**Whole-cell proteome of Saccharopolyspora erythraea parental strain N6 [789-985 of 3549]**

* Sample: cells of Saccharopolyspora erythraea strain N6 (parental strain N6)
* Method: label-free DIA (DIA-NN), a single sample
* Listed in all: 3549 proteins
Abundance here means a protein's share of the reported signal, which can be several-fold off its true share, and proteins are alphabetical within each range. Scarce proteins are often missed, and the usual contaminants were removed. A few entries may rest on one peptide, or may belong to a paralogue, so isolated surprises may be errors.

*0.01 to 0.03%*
* argC (N-acetyl-gamma-glutamyl-phosphate reductase)
* bex (GTPase Era)
* ccsB (C_type cytochrome biogenesis protein CcsB OtherID_A4FPW8_gene_ccsB)
* cei (Envelope integrity protein Cei OtherID_A4FAP4_gene_SACE_1804)
* coaD (Phosphopantetheine adenylyltransferase OtherID_A4FMK4_gene_coaD)
* cobM (Precorrin_4 C(11)_methyltransferase OtherID_A4FM53_gene_cobM)
* cypA (Cytochrome P450_like enzyme OtherID_A0ABP3LXS6_gene_GCM10009533_05230)
* cysD_1 (Sulfate adenylyltransferase subunit 2 OtherID_A4F9S1_gene_cysD)
* dak2 (Dihydroxyacetone kinase)
* dapE (Succinyl_diaminopimelate desuccinylase)
* dcd (dCTP deaminase, dUMP_forming)
* dnaE (DNA polymerase III subunit alpha)
* dnaJ_2 (Chaperone protein DnaJ)
* dxr (1_deoxy_D_xylulose 5_phosphate reductoisomerase)
* eccE (Type VII secretion protein EccE OtherID_A4FPI7_gene_SACE_6798)
* echA9 (3_hydroxyisobutyryl_CoA hydrolase OtherID_A0ABN1C109_gene_GCM10009533_04910)
* fadE25 (Probable acyl_CoA dehydrogenase fadE25)
* galK (Galactokinase OtherID_A4FAL7_gene_galK)
* GCM10009533_00230 (ABC transporter substrate_binding protein OtherID_A4FMX8_gene_SACE_6230)
* GCM10009533_00340 (MTH1187 family thiamine_binding protein OtherID_A4FMW8_gene_SACE_6220)
* GCM10009533_00730 (Uncharacterized protein)
* GCM10009533_00790 (Amino acid_binding protein OtherID_A4FMS3_gene_SACE_6175)
* GCM10009533_00890 (PQQ_dependent sugar dehydrogenase OtherID_A4FMR3_gene_SACE_6165)
* GCM10009533_00960 (Acetolactate synthase)
* GCM10009533_01140 (NUDIX hydrolase OtherID_A4FMN9_gene_SACE_6141)
* GCM10009533_01470 (AAA family ATPase OtherID_A4FMK6_gene_SACE_6108)
* GCM10009533_01930 (Nitrogen regulatory protein P_II OtherID_A4FMF9_gene_glnB)
* GCM10009533_02310 (Arsenate reductase family protein OtherID_A4FMC2_gene_arsC)
* GCM10009533_02960 (Tetrapyrrole methylase domain_containing protein OtherID_A4FM69_gene_SACE_5962)
* GCM10009533_03000 (Nickel_cobalt efflux system OtherID_A4FM65_gene_nicT2)
* GCM10009533_03480 (Uncharacterized protein)
* GCM10009533_03520 (Integral membrane protein)
* GCM10009533_03630 (C4_type zinc ribbon domain_containing protein OtherID_A4FA30_gene_SACE_1583)
* GCM10009533_03840 (Z1 domain_containing protein OtherID_A4FA09_gene_SACE_1562)
* GCM10009533_03850 (HTH cro_C1_type domain_containing protein OtherID_A4FA08_gene_SACE_1561)
* GCM10009533_03860 (Uncharacterized protein)
* GCM10009533_03870 (Uncharacterized protein)
* GCM10009533_03930 (Putative hydro_lyase GCM10009533_03930)
* GCM10009533_03970 (Divalent metal cation transporter OtherID_A4F9Z6_gene_SACE_1549)
* GCM10009533_04440 (Serpin family protein OtherID_A4F9V1_gene_SACE_1504)
* GCM10009533_04940 (methylmalonate_semialdehyde dehydrogenase (CoA acylating) OtherID_A4F9Q3_gene_mmsA2)
* GCM10009533_05920 (2_5 RNA ligase OtherID_A4F9F2_gene_SACE_1354)
* GCM10009533_06150 (VOC family protein OtherID_A4FI76_gene_SACE_4482)
* GCM10009533_06190 (DNA_binding SARP family transcriptional activator OtherID_A4FI72_gene_cdaR)
* GCM10009533_09270 (Galactan 5_O_arabinofuranosyltransferase)
* GCM10009533_09910 (ParA family protein OtherID_A4FLY2_gene_parA)
* GCM10009533_10340 (Helix_turn_helix protein)
* GCM10009533_10350 (Riboflavin biosynthesis protein OtherID_A4FM26_gene_ribF)
* GCM10009533_11520 (Alpha_beta fold hydrolase)
* GCM10009533_12030 (Clp protease N_terminal domain_containing protein)
* GCM10009533_12290 (Aspartate aminotransferase family protein OtherID_A4FEX9_gene_bioA2)
* GCM10009533_15450 ((Fe_S)_binding protein OtherID_A4FFF6_gene_SACE_3507)
* GCM10009533_15550 (ABC transporter ATP_binding protein OtherID_A4FFE7_gene_SACE_3498)
* GCM10009533_15760 (Acyl_CoA synthetase)
* GCM10009533_17320 (MarR family transcriptional regulator OtherID_A4FAZ4_gene_SACE_1908)
* GCM10009533_17680 (D_2_hydroxyacid dehydrogenase family protein OtherID_A4FB30_gene_SACE_1944)
* GCM10009533_17720 (LLM class F420_dependent oxidoreductase OtherID_A4FB33_gene_SACE_1947)
* GCM10009533_17810 (ATP_GTP_binding protein OtherID_A4FB42_gene_cvnD6)
* GCM10009533_17820 (Tryptophanase)
* GCM10009533_18170 (Delta(24)_sterol reductase OtherID_A4FB76_gene_SACE_1991)
* GCM10009533_18180 (Class I SAM_dependent methyltransferase OtherID_A4FB77_gene_SACE_1992)
* GCM10009533_20340 (ESAT_6 protein secretion system EspG family protein OtherID_A4FBH9_gene_SACE_2097)
* GCM10009533_20620 (PH domain_containing protein OtherID_A4FBK6_gene_SACE_2125)
* GCM10009533_21090 (ABC transporter ATP_binding protein OtherID_A4FBQ2_gene_SACE_2171)
* GCM10009533_21270 (Enoyl_CoA hydratase_isomerase family protein OtherID_A4FBS0_gene_echA14)
* GCM10009533_21400 (DUF3090 domain_containing protein OtherID_A4FBT4_gene_SACE_2203)
* GCM10009533_22120 (Acyl_CoA dehydrogenase family protein OtherID_A4FE88_gene_fadE8)
* GCM10009533_24080 (Uncharacterized protein)
* GCM10009533_25970 (GntR family transcriptional regulator OtherID_A4FK59_gene_SACE_5191)
* GCM10009533_26610 (PglY protein OtherID_A4FK00_gene_pglY)
* GCM10009533_26910 (OsmC family protein OtherID_A4FA85_gene_SACE_1641)
* GCM10009533_27030 (DUF3043 domain_containing protein)
* GCM10009533_27300 (Lrp_AsnC ligand binding domain_containing protein OtherID_A4FAC4_gene_SACE_1680)
* GCM10009533_27900 (HAD hydrolase_like protein OtherID_A4FAI1_gene_SACE_1738)
* GCM10009533_28850 (NADH_quinone oxidoreductase)
* GCM10009533_29620 (ABC_F family ATP_binding cassette domain_containing protein OtherID_A4F7X4_gene_SACE_0808)
* GCM10009533_29630 (Fatty acyl_AMP ligase)
* GCM10009533_30260 (DEAD_DEAH box helicase family protein OtherID_A4F831_gene_SACE_0868)
* GCM10009533_30880 (Cell wall anchor protein OtherID_A4FNA3_gene_SACE_6358)
* GCM10009533_30930 (Acetyl_CoA C_acetyltransferase OtherID_A4FNA8_gene_fadA)
* GCM10009533_31440 (NADP_dependent malic enzyme OtherID_A4FNG0_gene_SACE_6415)
* GCM10009533_32780 (Secreted protein OtherID_A4FQM1_gene_SACE_7188)
* GCM10009533_33180 (Bifunctional allantoicase_(S)_ureidoglycine aminohydrolase OtherID_A4FQR2_gene_SACE_7229)
* GCM10009533_33490 (HAD family hydrolase OtherID_A4FQU4_gene_SACE_7261)
* GCM10009533_33830 (Alpha_ketoacid dehydrogenase subunit beta OtherID_A4FQX8_gene_pdhB2)
* GCM10009533_33840 (Dihydrolipoamide acetyltransferase component of pyruvate dehydrogenase complex OtherID_A4FQX9_gene_bkdC1)
* GCM10009533_34630 (HTH cro_C1_type domain_containing protein)
* GCM10009533_34680 (Secreted protein)
* GCM10009533_34760 (ATP_GTP_binding protein OtherID_A4F8V5_gene_cvnD10)
* GCM10009533_35050 (DoxX family membrane protein OtherID_A4F627_gene_SACE_0149)
* GCM10009533_35450 (Organic hydroperoxide resistance protein OtherID_A4F665_gene_ohrA)
* GCM10009533_37280 (Exodeoxyribonuclease III OtherID_A4FNZ3_gene_SACE_6601)
* GCM10009533_38010 (Hydrolase of the HAD superfamily)
* GCM10009533_38040 (Gamma_glutamylcyclotransferase OtherID_A4FNS1_gene_SACE_6527)
* GCM10009533_38270 (TIGR00266 family protein OtherID_A4F746_gene_SACE_0524)
* GCM10009533_38630 (ATP_GTP_binding protein OtherID_A4F782_gene_cvnD6)
* GCM10009533_38680 (MoaB_Mog domain_containing protein OtherID_A4F787_gene_SACE_0565)
* GCM10009533_38690 (Transglycosylase family protein OtherID_A4F788_gene_SACE_0567)
* GCM10009533_38880 (Uncharacterized protein)
* GCM10009533_39020 (Molecular chaperone Hsp90 OtherID_A4F7C0_gene_SACE_0599)
* GCM10009533_40180 (O_phosphoserine sulfhydrylase OtherID_A4F907_gene_cysM)
* GCM10009533_40340 (PH domain_containing protein OtherID_A4F922_gene_SACE_1221)
* GCM10009533_41360 (ParB_RepB_Spo0J family partition protein)
* GCM10009533_41490 (CCA tRNA nucleotidyltransferase OtherID_A4FR58_gene_pcnA)
* GCM10009533_42260 (CopG family transcriptional regulator OtherID_A4FQ72_gene_SACE_7036)
* GCM10009533_42610 (YCII_related domain_containing protein OtherID_A4FQ40_gene_SACE_7003)
* GCM10009533_42960 (AAA+ ATPase domain_containing protein)
* GCM10009533_43200 (Levanase OtherID_A4FC07_gene_sacC_sacL)
* GCM10009533_43310 (DUF4333 domain_containing protein OtherID_A4FBZ6_gene_SACE_2266)
* GCM10009533_43530 (tRNA (adenine(58)_N(1))_methyltransferase TrmI OtherID_A4FBX4_gene_SACE_2244)
* GCM10009533_46000 (RidA family protein OtherID_A4F6J5_gene_SACE_0320)
* GCM10009533_46020 (Translation initiation factor IF_2 OtherID_A4F6J7_gene_SACE_0322)
* GCM10009533_46870 (DUF2993 domain_containing protein OtherID_A4FQD7_gene_SACE_7103)
* GCM10009533_47300 (Metallophosphoesterase OtherID_A4FGY8_gene_SACE_4042)
* GCM10009533_50250 (HhH_GPD_type base excision DNA repair protein OtherID_A4FAN1_gene_SACE_1790)
* GCM10009533_51780 (Thioesterase family protein OtherID_A4F9C4_gene_SACE_1326)
* GCM10009533_52620 (VanW family protein OtherID_A4FR03_gene_SACE_7320)
* GCM10009533_52790 (3_oxoacyl_ACP reductase OtherID_A4FQY6_gene_fabG)
* GCM10009533_53180 (Integral membrane protein OtherID_A4FBB8_gene_SACE_2033)
* GCM10009533_53310 (D_glycerate dehydrogenase OtherID_A4FBD0_gene_serA)
* GCM10009533_53910 (Medium_chain specific acyl_CoA dehydrogenase, mitochondrial OtherID_A4FLF9_gene_SACE_5699)
* GCM10009533_55060 (Alpha_beta hydrolase OtherID_A4FN37_gene_SACE_6290)
* GCM10009533_55070 (L_threonylcarbamoyladenylate synthase OtherID_A4FN36_gene_SACE_6289)
* GCM10009533_56120 (Uncharacterized protein)
* GCM10009533_56570 (ADP_ribosylglycohydrolase OtherID_A4FPN3_gene_SACE_6844)
* GCM10009533_56730 (Coenzyme F420_0:L_glutamate ligase OtherID_A4FNL1_gene_SACE_6467)
* GCM10009533_56790 (Glycosyltransferase family 2 protein OtherID_A4FNL6_gene_wbbL)
* GCM10009533_57520 (FucIase OtherID_A4F8A7_gene_SACE_0948)
* GCM10009533_57610 (Terpene synthase)
* GCM10009533_58460 (Uncharacterized protein)
* GCM10009533_60200 (Sec_independent protein translocase protein TatA OtherID_A4F869_gene_SACE_0910)
* GCM10009533_60590 (Uncharacterized protein)
* GCM10009533_60730 (Cation acetate symporter OtherID_A4F600_gene_SACE_0121)
* GCM10009533_63030 (PDZ domain_containing protein)
* GCM10009533_64020 (TetR family transcriptional regulator OtherID_A4F5U4_gene_SACE_0065)
* GCM10009533_65280 (Transmembrane protein OtherID_A4F7U4_gene_SACE_0777)
* GCM10009533_65520 (Dihydroxyacetone kinase subunit DhaK OtherID_A4FKF5_gene_dhaK)
* GCM10009533_66420 (serine_type D_Ala_D_Ala carboxypeptidase OtherID_A4F5S5_gene_SACE_0046)
* GCM10009533_68520 (PhzF family phenazine biosynthesis isomerase OtherID_A4FKJ6_gene_SACE_5333)
* GCM10009533_68950 (GT2 family glycosyltransferase OtherID_A4F5Y3_gene_SACE_0104)
* GCM10009533_69210 (Integral membrane bound transporter domain_containing protein)
* glbO (Group 2 truncated hemoglobin GlbO)
* glpK (Glycerol kinase)
* gltB_2 (Glutamate synthase large subunit)
* grpE (Protein GrpE)
* helY (ATP_dependent RNA helicase OtherID_A0ABN1DBT2_gene_GCM10009533_43320)
* hemC (Porphobilinogen deaminase OtherID_A0ABN1CVS5_gene_hemC)
* hemE (Uroporphyrinogen decarboxylase OtherID_A4FAS3_gene_hemE)
* hutU (Urocanate hydratase OtherID_A4FNF1_gene_hutU)
* lat (L_lysine_epsilon aminotransferase OtherID_A4F7V1_gene_lat)
* lgt (Phosphatidylglycerol__prolipoprotein diacylglyceryl transferase OtherID_A4FLK6_gene_lgt)
* ligA (DNA ligase OtherID_A4FMS5_gene_ligA)
* lspA (Lipoprotein signal peptidase OtherID_A4FLT3_gene_lspA)
* ltaE (Low_specificity L_threonine aldolase)
* mce (Methylmalonyl_CoA epimerase OtherID_A4FMY6_gene_SACE_6238)
* mdlC (Benzoylformate decarboxylase OtherID_A0ABP3N4M0_gene_mdlC_2)
* menA (1,4_dihydroxy_2_naphthoate octaprenyltransferase)
* menG (Demethylmenaquinone methyltransferase OtherID_A4FPU3_gene_menG)
* mraY (Phospho_N_acetylmuramoyl_pentapeptide_transferase OtherID_A4FLW3_gene_mraY)
* mshB_1 (1D_myo_inositol 2_acetamido_2_deoxy_alpha_D_glucopyranoside deacetylase OtherID_A4F9Z0_gene_mshB2)
* msrB (peptide_methionine (R)_S_oxide reductase OtherID_A4FAT2_gene_msrB)
* nadK (NAD kinase OtherID_A4FKB4_gene_nadK)
* ndk (Nucleoside diphosphate kinase OtherID_A4F9J8_gene_ndk)
* nuoC (NADH_quinone oxidoreductase subunit C OtherID_A4FPT9_gene_nuoC)
* orn (Oligoribonuclease)
* paaF (Phenylacetate_coenzyme A ligase OtherID_A4FFJ1_gene_paaK)
* paaK (Phenylacetate_CoA oxygenase_reductase subunit PaaK OtherID_A4FFJ7_gene_SACE_3548)
* panB (3_methyl_2_oxobutanoate hydroxymethyltransferase OtherID_A4FA49_gene_panB)
* pdhA_2 (Pyruvate dehydrogenase (Acetyl_transferring) E1 component subunit alpha)
* pdxT (Pyridoxal 5'-phosphate synthase subunit PdxT)
* pgeF (Purine nucleoside phosphorylase)
* pheA (Prephenate dehydratase OtherID_A4F630_gene_pheA)
* pth (Peptidyl_tRNA hydrolase OtherID_A4F7X6_gene_pth)
* purF (Amidophosphoribosyltransferase OtherID_A4FQF8_gene_purF)
* pyrE (Orotate phosphoribosyltransferase OtherID_A4FQM2_gene_pyrE)
* rdgB (dITP_XTP pyrophosphatase OtherID_A4F914_gene_SACE_1213)
* rimO (Ribosomal protein uS12 methylthiotransferase RimO)
* rsbW (Anti_sigma factor OtherID_Q75NJ1_gene_GCM10009533_53780)
* SACE_0338 (Fido domain_containing protein)
* SACE_0529 (GH84 domain_containing protein OtherID_A0ABN1D690_gene_GCM10009533_38320)
* SACE_0657 (IS1647_like transposase)
* SACE_0773 (5_formyltetrahydrofolate cyclo_ligase)
* SACE_0869 (Restriction modification system DNA specificity domain)
* SACE_1021 (Cytokinin riboside 5_monophosphate phosphoribohydrolase)
* SACE_1056 (PD_(D_E)XK endonuclease_like domain_containing protein)
* SACE_2139 (Nucleotide-binding protein SACE_2139)
* SACE_3794 (von Willebrand factor, type A)
* sigB (RNA polymerase sigma factor OtherID_A0ABN1DJQ6_gene_GCM10009533_50290)
* sigR (RNA polymerase sigma factor OtherID_A0ABP3N118_gene_GCM10009533_31590)
* smpB (SsrA_binding protein OtherID_A4F8R5_gene_smpB)
* tauD (Taurine dioxygenase OtherID_A4FIP5_gene_tauD)
* thiL (Thiamine_monophosphate kinase OtherID_A4FMM5_gene_thiL)
* trpE (Anthranilate synthase component 1 OtherID_A4FLL3_gene_trpE)
* upp (uracil phosphoribosyltransferase)
* uppS1 (Isoprenyl transferase OtherID_A0ABP3P198_gene_GCM10009533_60290)
* ureC (Urease subunit alpha OtherID_A4F7F7_gene_ureC)
* ureG_1 (Urease accessory protein UreG OtherID_A4F7F9_gene_ureG1)